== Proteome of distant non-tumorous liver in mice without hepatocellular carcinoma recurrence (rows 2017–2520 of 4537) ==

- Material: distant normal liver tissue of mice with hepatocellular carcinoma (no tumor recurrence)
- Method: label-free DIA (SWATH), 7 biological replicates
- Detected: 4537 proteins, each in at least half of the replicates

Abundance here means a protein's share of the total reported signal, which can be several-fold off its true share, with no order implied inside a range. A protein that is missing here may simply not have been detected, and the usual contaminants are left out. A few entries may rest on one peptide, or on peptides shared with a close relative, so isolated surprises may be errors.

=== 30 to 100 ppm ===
Gene	Name
Abcb10	ATP-binding cassette sub-family B member 10, mitochondrial
Abcb4	Phosphatidylcholine translocator ABCB4
Abcf2	ATP-binding cassette sub-family F member 2
Acin1	Apoptotic chromatin condensation inducer in the nucleus
Acnat1	Acyl-coenzyme A amino acid N-acyltransferase 1
Acsf3	Malonate--CoA ligase ACSF3, mitochondrial
Acsl4	Long-chain-fatty-acid--CoA ligase 4
Acss3	Acyl-CoA synthetase short-chain family member 3, mitochondrial
Acyp1	Acylphosphatase-1
Ada	Adenosine deaminase
Afg3l1	Mitochondrial inner membrane m-AAA protease component AFG3L1
Ahcyl1	S-adenosylhomocysteine hydrolase-like protein 1
Akap1	A-kinase anchor protein 1, mitochondrial
Akr1c12	Aldo-keto reductase family 1, member C12
Aldoart1	Fructose-bisphosphate aldolase (EC 4.1.2.13)
Aldoc	Fructose-bisphosphate aldolase C
Ambp	Protein AMBP
Ampd2	AMP deaminase 2
Ank1	Ankyrin-1
Ank3	Ankyrin-3
Anxa1	Annexin A1
Ap1s1	AP-1 complex subunit sigma-1A
Ap3b1	AP-3 complex subunit beta-1
Ap3m1	AP-3 complex subunit mu-1
Apip	Methylthioribulose-1-phosphate dehydratase
Apoc4	Apolipoprotein C-IV
Arhgap1	Rho GTPase-activating protein 1
Arhgap31	Rho GTPase-activating protein 31
Arhgdib	Rho GDP-dissociation inhibitor 2
Arhgef12	Rho guanine nucleotide exchange factor 12
Arl3	ADP-ribosylation factor-like protein 3
Arl6ip1	ADP-ribosylation factor-like protein 6-interacting protein 1
Armc1	Armadillo repeat-containing protein 1
Armc10	Armadillo repeat-containing protein 10
Arpc1a	Actin-related protein 2/3 complex subunit 1A
Atl2	Atlastin-2
Atp13a1	Endoplasmic reticulum transmembrane helix translocase
Atp6v1f	V-type proton ATPase subunit F
Atxn2l	Ataxin 2-like
Bag3	BAG family molecular chaperone regulator 3
Bcl2l1	Bcl-2-like protein 1
Bcl2l13	Bcl-2-like protein 13
Bgn	Biglycan
Bola2	BolA-like protein 2
Btd	Biotinidase
Bub3	Mitotic checkpoint protein BUB3
C1qc	Complement C1q subcomponent subunit C
C7	Complement component C7
C8b	Complement component C8 beta chain
Cab39	Calcium-binding protein 39
Cacybp	Calcyclin-binding protein
Cad	Multifunctional protein CAD
Cadm1	Cell adhesion molecule 1
Casp6	Caspase-6
Ccar1	Cell division cycle and apoptosis regulator protein 1
Ccdc124	Coiled-coil domain-containing protein 124
Ccdc150	Coiled-coil domain-containing protein 150
Cdc42bpa	Serine/threonine-protein kinase MRCK alpha
Cenpv	Centromere protein V
Cfhr4	EG214403 protein
Cfi	Complement factor I
Cgn	Cingulin
Chmp1a	Charged multivesicular body protein 1a
Chmp2a	Charged multivesicular body protein 2a
Chmp3	Charged multivesicular body protein 3
Chmp4b	Charged multivesicular body protein 4b
Chordc1	Cysteine and histidine-rich domain-containing protein 1
Cisd3	CDGSH iron-sulfur domain-containing protein 3, mitochondrial
Clec4f	C-type lectin domain family 4 member F
Cmtm4	CKLF-like MARVEL transmembrane domain-containing protein 4
Col1a1	Collagen alpha-1(I) chain
Col1a2	Collagen alpha-2(I) chain
Col4a2	Collagen alpha-2(IV) chain
Commd10	COMM domain-containing protein 10
Commd2	COMM domain-containing protein 2
Copg2	Coatomer subunit gamma-2
Cops3	COP9 signalosome complex subunit 3
Coq3	Ubiquinone biosynthesis O-methyltransferase, mitochondrial
Coro1a	Coronin-1A
Coro7	Coronin-7
Cox15	Heme A synthase COX15
Cox7a2l	Cytochrome c oxidase subunit 7A2-like, mitochondrial
Crat	Carnitine O-acetyltransferase
Crx	Cone-rod homeobox protein
Cryzl2	Quinone oxidoreductase-like protein 2
Csnk1a1	Casein kinase I isoform alpha
Csnk2a1	Casein kinase II subunit alpha
Cstf2	Cleavage stimulation factor subunit 2
Ctnna2	Catenin alpha-2
Ctsl	Procathepsin L
Cul1	Cullin-1
Cul2	Cullin-2
Cul4a	Cullin-4A
Cul5	Cullin-5
Cyfip1	Cytoplasmic FMR1-interacting protein 1
Cyld	Ubiquitin carboxyl-terminal hydrolase CYLD
Cyp20a1	Cytochrome P450 20A1
Cyp4a10	Cytochrome P450 4A10
Cyp4f13	Cytochrome P450 CYP4F13 (Cytochrome P450, family 4, subfamily f, polypeptide 13)
Cyp7a1	Cytochrome P450 7A1
Dazap1	DAZ-associated protein 1
Dbnl	Drebrin-like protein
Dcaf11	DDB1- and CUL4-associated factor 11
Ddx3y	ATP-dependent RNA helicase DDX3Y
Ddx42	ATP-dependent RNA helicase DDX42
Dennd10	DENN domain-containing protein 10
Deptor	DEP domain-containing mTOR-interacting protein
Derl2	Derlin-2
Des	Desmin
Dguok	Deoxyguanosine kinase, mitochondrial
Dhrs7b	Dehydrogenase/reductase SDR family member 7B
Dhrs7l	Dehydrogenase/reductase 7 like 1
Dhtkd1	2-oxoadipate dehydrogenase complex component E1
Diaph1	Protein diaphanous homolog 1
Dlg1	Disks large homolog 1
Dmac1	Distal membrane-arm assembly complex protein 1
Dnah17	Dynein axonemal heavy chain 17
Dnajb12	DnaJ homolog subfamily B member 12
Dnajb4	DnaJ homolog subfamily B member 4
Dnajc1	DnaJ homolog subfamily C member 1
Dnajc25	DnaJ homolog subfamily C member 25
Dnajc7	DnaJ homolog subfamily C member 7
Dnajc8	DnaJ homolog subfamily C member 8
Dpm3	Dolichol-phosphate mannosyltransferase subunit 3
Dpy19l1	Protein C-mannosyl-transferase DPY19L1
Drg1	Developmentally-regulated GTP-binding protein 1
Dusp23	Dual specificity protein phosphatase 23
Ecpas	Proteasome adapter and scaffold protein ECM29
Ecsit	Evolutionarily conserved signaling intermediate in Toll pathway, mitochondrial
Eefsec	Selenocysteine-specific elongation factor
Elovl2	Very long chain fatty acid elongase 2
Eml2	Echinoderm microtubule-associated protein-like 2
Epb41	Protein 4.1 (Band 4.1) (Erythrocyte membrane protein band 4.1)
Epn1	Epsin-1
Eps15	Epidermal growth factor receptor substrate 15
Eps15l1	Epidermal growth factor receptor substrate 15-like 1
Erc1	ELKS/Rab6-interacting/CAST family member 1
Erg28	Ergosterol biosynthetic protein 28 homolog
Erh	Enhancer of rudimentary homolog
Erlin2	Erlin-2
Ero1b	ERO1-like protein beta
Eva1a	Protein eva-1 homolog A
Exoc4	Exocyst complex component 4
Ezr	Ezrin
F10	Coagulation factor X
F11r	Junctional adhesion molecule A
Fam234a	Protein FAM234A
Fam98b	Protein FAM98B
Fam98c	Family with sequence similarity 98, member C
Fbln5	Fibulin-5
Fbxo22	F-box only protein 22
Fcgr2	Low affinity immunoglobulin gamma Fc region receptor II
Fdx2	Ferredoxin-2, mitochondrial
Fermt2	Fermitin family homolog 2
Fgf1	Fibroblast growth factor 1
Fip1l1	Pre-mRNA 3'-end-processing factor FIP1
Fkbp15	FK506-binding protein 15
Flii	Protein flightless-1 homolog
Flot1	Flotillin-1
Fmo2	Dimethylaniline monooxygenase [N-oxide-forming] 2
Fn3krp	Ketosamine-3-kinase
Fubp3	Far upstream element (FUSE) binding protein 3
Fuom	Fucose mutarotase
Gapvd1	GTPase-activating protein and VPS9 domain-containing protein 1
Gas2	Growth arrest-specific protein 2
Gfpt1	Glutamine--fructose-6-phosphate aminotransferase [isomerizing] 1
Ggct	Gamma-glutamylcyclotransferase
Glg1	Golgi apparatus protein 1
Glyr1	Cytokine-like nuclear factor N-PAC
Gmppa	Mannose-1-phosphate guanylyltransferase regulatory subunit alpha
Gna13	Guanine nucleotide-binding protein subunit alpha-13
Gnai3	Guanine nucleotide-binding protein G(i) subunit alpha-3
Gnpda1	Glucosamine-6-phosphate deaminase 1
Gp5	Platelet glycoprotein V
Gpld1	Phosphatidylinositol-glycan-specific phospholipase D
Gpx3	Glutathione peroxidase 3
Grb2	Growth factor receptor-bound protein 2
Grb7	Growth factor receptor-bound protein 7
H1-1	Histone H1.1
Hamp2	Hepcidin-2
Hdhd2	Haloacid dehalogenase-like hydrolase domain-containing protein 2
Hectd1	E3 ubiquitin-protein ligase HECTD1
Herc4	Probable E3 ubiquitin-protein ligase HERC4
Hexa	Beta-hexosaminidase subunit alpha
Hmgb3	High mobility group protein B3
Hnrnph2	Heterogeneous nuclear ribonucleoprotein H2
Hnrnpr	RRM domain-containing protein
Hnrnpul1	Heterogeneous nuclear ribonucleoprotein U-like protein 1
Hpcal1	Hippocalcin-like protein 1
Hsd17b7	3-keto-steroid reductase/17-beta-hydroxysteroid dehydrogenase 7
Hspa13	Heat shock 70 kDa protein 13
Hspb1	Heat shock protein beta-1
Hspg2	Perlecan (heparan sulfate proteoglycan 2)
Htatip2	Protein HTATIP2
Htra2	Serine protease HTRA2, mitochondrial
Icam1	Intercellular adhesion molecule 1
Idh3g	Isocitrate dehydrogenase [NAD] subunit gamma 1, mitochondrial
Ier3ip1	Immediate early response 3-interacting protein 1
Igbp1	Immunoglobulin-binding protein 1
Ighv5-12-4	Immunoglobulin heavy variable 5-12-4
Igtp	Immunity-related GTPase family M protein 3
Ilf2	Interleukin enhancer-binding factor 2
Impdh2	Inosine-5'-monophosphate dehydrogenase 2
Inhca	Inhibitor of carbonic anhydrase
Insr	Insulin receptor
Ipo4	Importin-4
Ipo5	Importin-5
Ipo7	Importin-7
Irf3	Interferon regulatory factor 3
Isca2	Iron-sulfur cluster assembly 2 homolog, mitochondrial
Itga2b	Integrin alpha-IIb
Itga5	Integrin alpha-5
Itih3	Inter-alpha-trypsin inhibitor heavy chain H3
Itsn1	Intersectin-1
Jchain	Immunoglobulin J chain
Kif1c	Kinesin-like protein KIF1C
Kif5b	Kinesin-1 heavy chain
Klkb1	Plasma kallikrein
Kng2	Kininogen 2 (Kng2 protein) (LMW kininogen-II)
Lamp1	Lysosome-associated membrane glycoprotein 1
Lbr	Delta(14)-sterol reductase LBR
Lcat	Phosphatidylcholine-sterol acyltransferase
Lgals3bp	Galectin-3-binding protein
Lgals8	Galectin-8
Lhpp	Phospholysine phosphohistidine inorganic pyrophosphate phosphatase
Lipa	Lysosomal acid lipase/cholesteryl ester hydrolase
Lpgat1	Acyl-CoA:lysophosphatidylglycerol acyltransferase 1
Lrrc40	Leucine-rich repeat-containing protein 40
Lsm6	U6 snRNA-associated Sm-like protein LSm6
Lyn	Tyrosine-protein kinase Lyn
Magoh	Protein mago nashi homolog
Maip1	m-AAA protease-interacting protein 1, mitochondrial
Man2b2	Epididymis-specific alpha-mannosidase
Map2k1	Dual specificity mitogen-activated protein kinase kinase 1
Marcks	Myristoylated alanine-rich C-kinase substrate
Masp2	Mannan-binding lectin serine protease 2
Mat2a	S-adenosylmethionine synthase isoform type-2
Matr3	Matrin-3
Mbl1	Mannose-binding protein A
Mcur1	Mitochondrial calcium uniporter regulator 1
Me2	NAD-dependent malic enzyme, mitochondrial
Memo1	Protein MEMO1
Mesd	LRP chaperone MESD
Metap1	Methionine aminopeptidase 1
Mgat2	Alpha-1,6-mannosyl-glycoprotein 2-beta-N-acetylglucosaminyltransferase
Micos13	MICOS complex subunit MIC13
Mmaa	Methylmalonic aciduria type A homolog, mitochondrial
Mob2	MOB kinase activator 2
Mrpl1	Large ribosomal subunit protein uL1m
Mrpl16	Large ribosomal subunit protein uL16m
Mrpl17	Large ribosomal subunit protein bL17m
Mrpl18	Large ribosomal subunit protein uL18m
Mrpl27	Large ribosomal subunit protein bL27m
Mrpl3	Large ribosomal subunit protein uL3m
Mrpl37	Large ribosomal subunit protein mL37
Mrpl38	Large ribosomal subunit protein mL38
Mrpl39	Large ribosomal subunit protein mL39
Mrpl40	Large ribosomal subunit protein mL40
Mrpl43	Large ribosomal subunit protein mL43
Mrpl44	Large ribosomal subunit protein mL44
Mrpl45	Large ribosomal subunit protein mL45
Mrpl46	Large ribosomal subunit protein mL46
Mrpl53	Large ribosomal subunit protein mL53
Mrpl54	Large ribosomal subunit protein mL54
Mrpl58	Large ribosomal subunit protein mL62
Mrpl9	Large ribosomal subunit protein bL9m
Mrps18a	Large ribosomal subunit protein mL66
Mrps2	Small ribosomal subunit protein uS2m
Mrps23	Small ribosomal subunit protein mS23
Mrps25	Small ribosomal subunit protein mS25
Mrps26	Small ribosomal subunit protein mS26
Mrps34	Small ribosomal subunit protein mS34
Mrps35	Small ribosomal subunit protein mS35
Mrps5	Small ribosomal subunit protein uS5m
Mrps6	Small ribosomal subunit protein bS6m
Mrrf	Ribosome-recycling factor, mitochondrial
Mtch1	Mitochondrial carrier homolog 1
Mthfs	5-formyltetrahydrofolate cyclo-ligase
Mtnd4	NADH-ubiquinone oxidoreductase chain 4
Mug2	Murinoglobulin-2
Mvd	Diphosphomevalonate decarboxylase
Mylk	Myosin light chain kinase, smooth muscle
Myo18a	Unconventional myosin-XVIIIa
Myo6	Unconventional myosin-VI (Unconventional myosin-6)
Naa15	N(alpha)-acetyltransferase 15, NatA auxiliary subunit
Naa50	N-alpha-acetyltransferase 50
Nae1	NEDD8-activating enzyme E1 regulatory subunit
Nagk	N-acetyl-D-glucosamine kinase
Nap1l4	Nucleosome assembly protein 1-like 4
Napa	Alpha-soluble NSF attachment protein
Napsa	Napsin-A
Nat8f1	N-acetyltransferase 8F1
Nat8f5	Probable N-acetyltransferase family 8 member 5
Ndufab1	Acyl carrier protein, mitochondrial
Ndufaf2	NADH dehydrogenase [ubiquinone] 1 alpha subcomplex assembly factor 2
Ndufb1	NADH dehydrogenase [ubiquinone] 1 beta subcomplex subunit 1
Neb	Nebulin
Nelfcd	Negative elongation factor D
Neu1	Sialidase-1
Nfia	Nuclear factor 1 A-type
Nfu1	NFU1 iron-sulfur cluster scaffold homolog, mitochondrial
Nln	Neurolysin, mitochondrial
Nmi	N-myc-interactor
Nop58	Nucleolar protein 58
Nr1d2	Nuclear receptor subfamily 1 group D member 2
Nudcd1	NudC domain-containing protein 1
Nudcd2	NudC domain-containing protein 2
Nudt5	ADP-sugar pyrophosphatase
Nudt8	Mitochondrial coenzyme A diphosphatase NUDT8
Nup98	Nuclear pore complex protein Nup98-Nup96
Ogfr	Opioid growth factor receptor
Ogt	UDP-N-acetylglucosamine--peptide N-acetylglucosaminyltransferase 110 kDa subunit
Osbp	Oxysterol-binding protein 1
Osbpl8	Oxysterol-binding protein-related protein 8
Oxa1l	Mitochondrial inner membrane protein OXA1L
Pabpn1	Polyadenylate-binding protein 2
Pafah1b2	Platelet-activating factor acetylhydrolase IB subunit alpha2
Paip1	Polyadenylate binding protein-interacting protein 1
Palld	Palladin
Parp1	Poly [ADP-ribose] polymerase 1
Parp12	Protein mono-ADP-ribosyltransferase PARP12
Parp9	Protein mono-ADP-ribosyltransferase PARP9
Pcdh1	Protocadherin 1
Pcyox1	Prenylcysteine oxidase 1
Pcyt1a	Choline-phosphate cytidylyltransferase A
Pdap1	28 kDa heat- and acid-stable phosphoprotein
Pdcd5	Programmed cell death protein 5
Pdxdc1	Pyridoxal-dependent decarboxylase domain-containing protein 1
Pfdn5	Prefoldin subunit 5
Pgm2	Phosphopentomutase
Phf5a	PHD finger-like domain-containing protein 5A
Phkg2	Phosphorylase b kinase gamma catalytic chain, liver/testis isoform
Pigs	GPI-anchor transamidase component PIGS
Pik3c3	Phosphatidylinositol 3-kinase catalytic subunit type 3
Pik3r1	Phosphatidylinositol 3-kinase regulatory subunit alpha
Pin4	Peptidyl-prolyl cis-trans isomerase NIMA-interacting 4
Pir	Pirin
Pitrm1	Presequence protease, mitochondrial
Pla2g12b	Group XIIB secretory phospholipase A2-like protein
Plbd1	Phospholipase B-like 1
Plcg1	1-phosphatidylinositol 4,5-bisphosphate phosphodiesterase gamma-1
Pld3	5'-3' exonuclease PLD3
Plin2	Perilipin-2
Pmvk	Phosphomevalonate kinase
Pnkp	Bifunctional polynucleotide phosphatase/kinase
Pnpla8	Calcium-independent phospholipase A2-gamma
Pnpt1	Polyribonucleotide nucleotidyltransferase 1, mitochondrial
Polr2b	DNA-directed RNA polymerase II subunit RPB2
Ppme1	Protein phosphatase methylesterase 1
Ppp1cc	Serine/threonine-protein phosphatase (EC 3.1.3.16)
Ppp2r5a	Serine/threonine-protein phosphatase 2A 56 kDa regulatory subunit alpha isoform
Ppp2r5d	Serine/threonine-protein phosphatase 2A 56 kDa regulatory subunit
Ppp6r3	Serine/threonine-protein phosphatase 6 regulatory subunit 3
Prcp	Lysosomal Pro-X carboxypeptidase
Prkar1a	cAMP-dependent protein kinase type I-alpha regulatory subunit
Prorsd1	Prolyl-tRNA synthetase associated domain-containing protein 1
Prpf8	Pre-mRNA-processing-splicing factor 8
Prrc2c	Protein PRRC2C
Ptbp3	Polypyrimidine tract-binding protein 3
Ptges2	Prostaglandin E synthase 2
Ptprn2	Receptor-type tyrosine-protein phosphatase N2
Puf60	Poly(U)-binding-splicing factor PUF60
Pycr3	Pyrroline-5-carboxylate reductase 3
Pym1	Partner of Y14 and mago
Rab21	Ras-related protein Rab-21
Rab32	Ras-related protein Rab-32
Rab8b	Ras-related protein Rab-8B
Rabggtb	Geranylgeranyl transferase type-2 subunit beta
Rabif	Guanine nucleotide exchange factor MSS4
Rad21	Double-strand-break repair protein rad21 homolog
Rad23a	UV excision repair protein RAD23 homolog A
Rangap1	Ran GTPase-activating protein 1
Rap1gds1	Rap1 GTPase-GDP dissociation stimulator 1
Rbm14	RNA-binding protein 14
Rbm25	RNA-binding protein 25
Rbp4	Retinol-binding protein 4
Rcc1	Regulator of chromosome condensation
Rhog	Rho-related GTP-binding protein RhoG
Rnaset2a	Ribonuclease T2-A
Rnf213	E3 ubiquitin-protein ligase RNF213
Rpe	Ribulose-phosphate 3-epimerase
Rpl22l1	Ribosomal protein eL22-like 1
Rps17	Small ribosomal subunit protein eS17
Rras	Ras-related protein R-Ras
Rufy3	Protein RUFY3
S100a9	Protein S100-A9
Scfd1	Sec1 family domain-containing protein 1
Sco1	Protein SCO1 homolog, mitochondrial
Scrn3	Secernin-3
Scyl2	SCY1-like protein 2
Sec16a	Protein transport protein Sec16A
Sec23b	Protein transport protein Sec23B
Sec23ip	DDHD domain-containing protein
Serpina6	Corticosteroid-binding globulin
Sf1	Splicing factor 1
Sf3a1	Splicing factor 3A subunit 1
Sf3a3	Splicing factor 3A subunit 3
Sfxn5	Sideroflexin-5
Sgpl1	Sphingosine-1-phosphate lyase 1
Sh3bgrl3	SH3 domain-binding glutamic acid-rich-like protein 3
Shfl	Shiftless antiviral inhibitor of ribosomal frameshifting protein homolog
Sirt2	NAD-dependent protein deacetylase sirtuin-2
Sirt3	NAD-dependent protein deacetylase sirtuin-3
Sirt5	NAD-dependent protein deacylase sirtuin-5, mitochondrial
Slc25a16	Solute carrier family 25 member 16
Slc25a21	Mitochondrial 2-oxodicarboxylate carrier
Slc33a1	Acetyl-coenzyme A transporter 1
Slc3a2	Amino acid transporter heavy chain SLC3A2
Slc6a13	Sodium- and chloride-dependent GABA transporter 2
Slc7a2	Cationic amino acid transporter 2
Slmap	Sarcolemmal membrane-associated protein
Smap1	Stromal membrane-associated protein 1
Smc1a	Structural maintenance of chromosomes protein 1A
Smu1	WD40 repeat-containing protein SMU1
Smurf1	E3 ubiquitin-protein ligase SMURF1
Snap29	Synaptosomal-associated protein 29
Snap47	Synaptosomal-associated protein 47
Snrnp200	U5 small nuclear ribonucleoprotein 200 kDa helicase
Snrpa1	U2 small nuclear ribonucleoprotein A'
Snx1	Sorting nexin-1
Snx27	Sorting nexin-27
Snx9	Sorting nexin-9
Spag9	C-Jun-amino-terminal kinase-interacting protein 4
Spcs2	Signal peptidase complex subunit 2
Spryd4	SPRY domain-containing protein 4
Sptb	Spectrin beta chain
Sra1	Steroid receptor RNA activator 1
Srrm2	Serine/arginine repetitive matrix protein 2
Stag1	Cohesin subunit SA-1
Steap3	Metalloreductase STEAP3
Stim1	Stromal interaction molecule 1
Stk24	Serine/threonine-protein kinase 24
Stt3b	Dolichyl-diphosphooligosaccharide--protein glycosyltransferase subunit STT3B
Stx5	Syntaxin-5
Sugt1	Protein SGT1 homolog
Sumo1	Small ubiquitin-related modifier 1
Susd2	Sushi domain-containing protein 2
Syap1	Synapse-associated protein 1
Tagln	Transgelin
Tars2	Threonine--tRNA ligase, mitochondrial
Tat	Tyrosine aminotransferase
Tbcb	Tubulin-folding cofactor B
Tbl2	Transducin beta-like protein 2
Tbrg4	FAST kinase domain-containing protein 4
Tcirg1	V-type proton ATPase subunit a
Tgfbi	Transforming growth factor-beta-induced protein ig-h3
Tha1	L-threonine aldolase (Threonine aldolase 1)
Them4	Acyl-coenzyme A thioesterase THEM4
Timm21	Mitochondrial import inner membrane translocase subunit Tim21
Tjp2	Tight junction protein 2
Tma7	Translation machinery-associated protein 7
Tmed4	Transmembrane emp24 domain-containing protein 4
Tmem160	Transmembrane protein 160
Tmpo	Lamina-associated polypeptide 2, isoforms beta/delta/epsilon/gamma
Tmx1	Thioredoxin-related transmembrane protein 1
Tmx2	Thioredoxin-related transmembrane protein 2
Tnks1bp1	182 kDa tankyrase-1-binding protein
Tnpo1	Transportin-1
Tns1	Tensin-1
Tnxb	Tenascin XB
Tom1	Target of Myb1 membrane trafficking protein
Tomm40	Mitochondrial import receptor subunit TOM40 homolog
Tor1aip1	Torsin-1A-interacting protein 1
Trappc3	Trafficking protein particle complex subunit 3
Trappc5	Trafficking protein particle complex subunit 5
Treml1	Trem-like transcript 1 protein
Trmt112	Multifunctional methyltransferase subunit TRM112-like protein
Tsg101	Tumor susceptibility gene 101 protein
Tsn	Translin
Ttll12	Tubulin--tyrosine ligase-like protein 12
Txndc11	Thioredoxin domain-containing protein 11
Txndc15	Thioredoxin domain-containing protein 15
Txnrd2	Thioredoxin reductase 2, mitochondrial
U2af2	Splicing factor U2AF 65 kDa subunit
U2surp	U2 snRNP-associated SURP motif-containing protein
Uap1l1	UDP-N-acetylhexosamine pyrophosphorylase-like protein 1
Ubac2	Ubiquitin-associated domain-containing protein 2
Ubap2l	Ubiquitin-associated protein 2-like
Ube2d2	Ubiquitin-conjugating enzyme E2 D2
Ube2g2	Ubiquitin-conjugating enzyme E2 G2
Ube2r2	Ubiquitin-conjugating enzyme E2 R2
Ubl4a	Ubiquitin-like protein 4A
Ublcp1	Ubiquitin-like domain-containing CTD phosphatase 1
Uchl5	Ubiquitin carboxyl-terminal hydrolase isozyme L5
Ugt3a1	UDP-glucuronosyltransferase 3A1
Upp2	Uridine phosphorylase 2
Vamp8	Vesicle-associated membrane protein 8
Vbp1	Prefoldin subunit 3
Vcpip1	Deubiquitinating protein VCPIP1
Vps13c	Intermembrane lipid transfer protein VPS13C
Vps28	Vacuolar protein sorting-associated protein 28 homolog
Wrnip1	ATPase WRNIP1
Xpnpep3	Xaa-Pro aminopeptidase 3
Xpo7	Exportin-7
Xrcc6	X-ray repair cross-complementing protein 6
Yap1	Transcriptional coactivator YAP1
Yars2	Tyrosine--tRNA ligase, mitochondrial
Ythdf3	YTH domain-containing family protein 3
Ywhaq	14-3-3 protein theta
Zbtb8os	Protein archease
Zc3hav1	Zinc finger CCCH-type antiviral protein 1
Znf207	BUB3-interacting and GLEBS motif-containing protein ZNF207
Zranb2	Zinc finger Ran-binding domain-containing protein 2
Zyx	Zyxin